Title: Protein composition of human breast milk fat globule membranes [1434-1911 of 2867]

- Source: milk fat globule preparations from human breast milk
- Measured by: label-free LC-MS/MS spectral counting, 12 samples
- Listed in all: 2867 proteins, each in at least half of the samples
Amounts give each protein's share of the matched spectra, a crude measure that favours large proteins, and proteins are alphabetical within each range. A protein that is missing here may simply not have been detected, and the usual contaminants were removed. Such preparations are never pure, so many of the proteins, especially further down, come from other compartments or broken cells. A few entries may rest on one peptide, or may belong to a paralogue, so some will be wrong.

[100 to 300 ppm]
- ABHD12
- ACOT8
- AGL
- AHCYL1/AHCYL2
- ALG6
- APOC3
- ARAF
- ARHGDIB
- ARMH3
- BAG5
- CCL28
- COX6B1
- CSDE1
- CSNK2B
- DDAH1
- DNAJA4
- DNAJB12
- DPP3
- EGF
- EIF1AX
- ELMO3
- EPHX4
- GLOD4
- GNA14
- GOLT1B
- GOSR2
- GPS1
- GRB2
- GSTZ1
- H2BC4/H2BC5/H2BC13/…
- HMGCL
- HSPA4
- HSPA6
- HSPH1
- ITGAV
- ITGB1
- KIF13B
- LBP
- LCP1
- MROH1
- MTMR1
- MTX1
- MVD
- MYO5C
- NECTIN4
- PCBD1
- PLSCR1
- PRKAR2B
- PRKCB
- PRXL2B
- PSMA3
- PSMB2
- PTTG1IP
- RAB24
- REPS1
- RFFL
- RPL18A
- RPL29
- RPS23
- S100A14
- S100B
- SCPEP1
- SEC24C
- SEC61G
- SLC25A4
- SLC29A1
- SLC2A1
- SLC30A7
- SMS
- SNX4
- SPCS3
- SPINT1
- STK11
- SYVN1
- TBC1D15
- TKFC
- TLR6
- TPCN1
- VWA5A

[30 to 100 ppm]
- ABI1
- ACADVL
- ACO2
- ACP1
- ACY1
- ADGRG6
- ADH5
- ADRB2
- AGPAT3
- AK4
- AKR1B1
- ALCAM
- ALDH16A1
- ALDH6A1
- ALG10/ALG10B
- ALG3
- ANKFY1
- AP1S1
- AP2A1/AP2A2
- AP2M1
- AP3M1
- APOA2
- APOOL
- APPL1
- ARFGAP1
- ARFGAP3
- ARHGAP10
- ARHGEF10L/ARHGEF10
- ARL6
- ARPC3
- ARRDC1
- ATG2A
- ATL2
- ATOX1
- ATP13A3
- ATP5PD
- ATP6AP2
- ATP6V1D
- B3GALT5
- BTF3
- BZW1
- C1GALT1C1
- C1QBP
- C6orf120
- CAB39L
- CAMP
- CAPG
- CASP4
- CASP7
- CASP8
- CAST
- CC2D1A
- CCNY
- CD151
- CD276
- CD46
- CD55
- CDC37
- CDC42SE1
- CERS2
- CISD2
- CLDN7
- CMBL
- CNIH4
- CNN2
- COMMD3
- COPS5
- COPZ1
- COX4I1
- COX6C
- CRELD2
- CRYL1
- CSK
- CSNK2A2
- CTDSP2
- CYB561
- CYC1
- CYCS
- CYSTM1
- DBI
- DBNL
- DDHD2
- DDX19A
- DDX6
- DECR1
- DENR
- DERL1
- DERL2
- DHX29
- DLAT
- DNAJB1
- DNAJB9
- DNAJC1
- DUSP22
- DUSP23
- DYNLT3
- ECI2
- EFNB2
- EIF2B2
- EIF3G
- EIF3J
- EIF6
- EIPR1
- ELOB
- ELOC
- EMC10
- EMC7
- EML2
- ENOPH1
- ENPP4/ENPP7
- ERG28
- ERMP1
- ETFA
- EXOC2
- FAAH2
- FADD
- FAM177A1
- FAM241A
- FAR1
- FIBP
- FKBP15
- FKBP3
- FLNA
- FTL
- FXR1
- G6PC3
- GAK
- GALNT3
- GALT
- GARS1
- GCLC
- GDI1
- GIPC2
- GK5
- GLTP
- GMFB
- GNE
- GORASP2
- GOSR1
- GPD1L
- GPR155
- GPR180
- GPRC5B
- GPRC5C
- GPX1
- GRN
- GSTM1
- GSTM3
- GSTO1
- GTPBP1
- H2AC7/H2AC18
- HACD2
- HARS
- HDHD2
- HLA-DPA1
- HLA-DPB1
- HMGCS1
- HNRNPA1
- HP
- HPN
- HPRT1
- HSD11B2
- HSPA13
- HSPA9
- HSPE1
- ILK
- IMMT
- INPPL1
- IPO4
- IPO9
- IST1
- ITGA2
- ITPA
- JAK1
- JOSD2
- JUP
- KCTD3/SHKBP1
- KDSR
- KPNA1
- KPNA4
- KPNA6
- KRTCAP2
- LEMD2
- LGALS3
- LMNA
- LRG1
- LRRFIP1
- LSR
- LY6E
- LYNX1
- LYPLAL1
- MACROD1
- MACROH2A1
- MAGED2
- MAP2K3
- MCAM
- MCOLN3
- MGAT1
- MINDY1
- MLST8
- MMGT1
- MPC2
- MPI
- MTCH2
- MTHFD1
- MTPN
- MYH10
- MYO5B
- NAP1L4
- NAPB
- NDRG3
- NDST1/NDST3/NDST4
- NDUFA10
- NDUFA11
- NDUFA12
- NDUFA8
- NDUFS2
- NDUFS8
- NEDD4L
- NEDD8
- NHERF2
- NHLRC2
- NME3
- NOSTRIN
- NPLOC4
- NPNT
- NR2C2AP
- NT5C2
- OAS1
- OAT
- ORMDL3
- PAIP1
- PAK4
- PARP4
- PCCB
- PCYT2
- PDHA1
- PDHB
- PDLIM5
- PDXDC1
- PEX11G
- PEX26
- PEX3
- PGM3
- PHLDA1
- PICALM
- PIGK
- PIGT
- PISD
- PKN2
- PLA2G4A
- PLAA
- PLCB3
- PLEKHF1
- PLXNA1
- PLXNB3
- POFUT1
- POGLUT3
- PPA2
- PPIL3
- PPP2R2A
- PRKAA2
- PRKACA
- PRKCA/PRKCB
- PRMT5
- PROM1
- PRPSAP1
- PRRG1
- PSMA1
- PSMD8
- PSMD9
- PTP4A3
- PTPN1
- PURB
- PYGL
- RAB12
- RAB2B
- RAB3B
- RAB4B
- RAB7B
- RABL3
- RALGAPA2
- RAP1GDS1
- RAP2A
- RBX1
- REEP5
- REEP6
- RGL2
- RIPK1
- RNF128
- RNF170
- RO60
- RPL11
- RPL18
- RPL24
- RPS25
- RPS27
- RPS6KA1
- RRAGC/RRAGD
- S100A11
- SAA4
- SCAMP1
- SCAMP2
- SDHB
- SDSL
- SEC23IP
- SEC24A
- SEC24B
- SELENOI
- SELENOT
- SERINC3
- SERPINA5
- SHISAL2B
- SHPK
- SKIV2L
- SKP1
- SLC12A2
- SLC1A4
- SLC25A1
- SLC25A10
- SLC27A1
- SLC27A2
- SLC35D1
- SLC39A9
- SMAD1/SMAD2/SMAD3/…
- SNX12
- SNX17
- SNX3
- SORT1
- SOSTDC1
- SPINT2
- SPRYD4
- SSR3
- ST13
- ST14
- STAU1
- STIP1
- STOML1
- STON2
- STRADA
- STX17
- SUCLG1
- SUCLG2
- SUGT1
- SUMF1
- TAOK1
- TAPT1
- TAX1BP1
- TBC1D9B
- TBCA
- TCAF2
- TES
- TFG
- TFRC
- TGFBR2
- TIAL1
- TM7SF2
- TM9SF3
- TMCO4
- TMEM167A
- TMEM238
- TMEM30B
- TMEM87B
- TMSB4X
- TNFRSF11B
- TNFRSF1A
- TNPO1/TNPO2
- TOM1L1
- TPBG
- TPD52L1
- TPMT
- TPP1
- TPP2
- TRADD
- TRAPPC3
- TSPAN14
- TSPAN6
- TTLL12
- TTR
- UAP1
- UBA7
- UBAP2L
- UBE2D3
- UBE2K
- UBE2L6
- UCHL3
- USP33
- VAC14
- VKORC1L1
- VPS36
- VTCN1
- VWA1
- WDR91
- ZC3H15
- ZDHHC2
- ZDHHC9
- ZFYVE21
- ZG16B
- ZKSCAN4